== SEPTIN11 (Septin) in Equus caballus ==

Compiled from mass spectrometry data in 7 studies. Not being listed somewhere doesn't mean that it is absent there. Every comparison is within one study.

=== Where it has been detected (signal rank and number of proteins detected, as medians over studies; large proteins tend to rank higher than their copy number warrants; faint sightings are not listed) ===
- common digital extensor tendon: rank 390 of 3800 (1 study)
- myofibroblasts: rank 370 of 3200 (1 study)
- endometrium: rank 300 of 2000 (1 study)
- superficial digital flexor tendon: rank 460 of 4600 (1 study)
- dental pulp: rank 210 of 880 (1 study)
- deep digital flexor tendon: rank 440 of 3900 (1 study)
- right atrium: rank 660 of 3000 (1 study)
- left atrium: rank 810 of 2800 (2 studies, 740 to 880)
- left ventricle: rank 830 of 2700 (1 study)
- articular cartilage: rank 1600 of 3000 (1 study)